== Coa3 (Cytochrome c oxidase assembly factor 3), Rattus norvegicus ==

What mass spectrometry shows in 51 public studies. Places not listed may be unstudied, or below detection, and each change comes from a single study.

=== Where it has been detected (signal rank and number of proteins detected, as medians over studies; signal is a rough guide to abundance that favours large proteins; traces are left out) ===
kidney tubules  no. 290 of 5900 (1 study)
glomerulus  no. 430 of 6200 (1 study)
atrial cardiomyocytes  no. 910 of 4400 (1 study)
kidney  no. 1300 of 6200 (4 studies, 640 to 1800)
INS-1E cells  no. 1700 of 10000 (1 study)
heart left ventricle  no. 1000 of 3300 (4 studies, 620 to 2100)
cerebellar white matter  no. 1300 of 4900 (1 study)
left ventricle  no. 1400 of 5400 (1 study)
cerebellum molecular layer  no. 1400 of 5100 (1 study)
heart  no. 1300 of 4400 (7 studies, 510 to 1800)
cerebral cortex  no. 1400 of 3900 (1 study)
spinal cord  no. 1900 of 6700 (2 studies, 580 to 3200)
right ventricle  no. 1700 of 5300 (1 study)
bone marrow mesenchymal stromal cells  no. 2000 of 7300 (1 study)
NR8383 cells  no. 1900 of 6000 (1 study)
primitive heart tube  no. 2200 of 7100 (1 study)
oligodendrocyte precursor cells  no. 1600 of 3400 (1 study)
hippocampus  no. 1900 of 4800 (5 studies, 1800 to 3000)
heart primordium  no. 2400 of 7200 (1 study)
liver  no. 1900 of 4100 (5 studies, 800 to 2100)
primary hepatocytes  no. 1400 of 2200 (1 study)
right atrium  no. 2400 of 5700 (1 study)
medial prefrontal cortex  no. 2100 of 4500 (1 study)
cardiomyocytes  no. 2200 of 4700 (2 studies, 730 to 3600)
RCS cells  no. 1900 of 3400 (1 study)
PC12 cells  no. 2000 of 3600 (1 study)
frontal cortex  no. 2400 of 4800 (1 study)
left atrium  no. 2600 of 5600 (1 study)
Sertoli cells  no. 2400 of 4400 (1 study)
nucleus accumbens  no. 2900 of 5900 (2 studies, 2400 to 3400)
spermatids  no. 2500 of 4200 (1 study)
R28 cells  no. 2500 of 4200 (1 study)
spermatocytes  no. 2600 of 4300 (1 study)
trigeminal ganglion  no. 2800 of 4800 (1 study)
cortical neurons  no. 3200 of 4700 (1 study)
neurointermediate lobe of pituitary  no. 4400 of 7800 (1 study)

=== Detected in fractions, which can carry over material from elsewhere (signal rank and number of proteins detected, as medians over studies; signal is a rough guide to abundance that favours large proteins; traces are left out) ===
right ventricle, mitochondria  no. 500 of 2500 (1 study)
INS-1E cells, membranes  no. 990 of 9300 (1 study)
INS-1E cells, nucleus  no. 2400 of 9300 (1 study)

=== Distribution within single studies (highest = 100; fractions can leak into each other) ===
left ventricle 100, right ventricle 64, right atrium 30, left atrium 26
kidney 100, skeletal muscle 30, lung 22, testis 22
fractions of INS-1E cells: membranes 100, whole 59, nucleus 40

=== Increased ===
membrane-enriched fraction of rat L6 myoblast cell line differentiated into myotubes; 7-day myotubes vs undifferentiated myoblasts: 1.5x (n=3)

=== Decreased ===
neonatal rat ventricular myocytes in culture; Tbx18 transduction vs GFP transduction: 1.5x (n=5)

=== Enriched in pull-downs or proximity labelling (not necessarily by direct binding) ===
streptavidin pull-downs of pacSph-labelled sphingolipid-protein complexes from Sgpl1-knockout rat Ins1E cells; UV crosslinking vs no UV, after pacSph labelling: 3x (n=4, technical repeats)

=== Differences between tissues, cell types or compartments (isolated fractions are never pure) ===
Rattus norvegicus INS-1E cells; nucleus vs total lysate: 1.6x lower (n=3)
Rattus norvegicus; kidney vs liver: 1.8x higher (n=3)
Rattus norvegicus; tubules vs glomeruli, after ex vivo perifusion: 2x higher (n=3)
heart tissue of rats; left atrium vs left ventricle: 3.7x lower (n=3)
Rattus norvegicus; lung vs kidney: 4.8x lower (n=4)
Rattus norvegicus; leg muscle vs kidney: 3x lower (n=4)
Rattus norvegicus; testis vs kidney: 4.4x lower (n=4)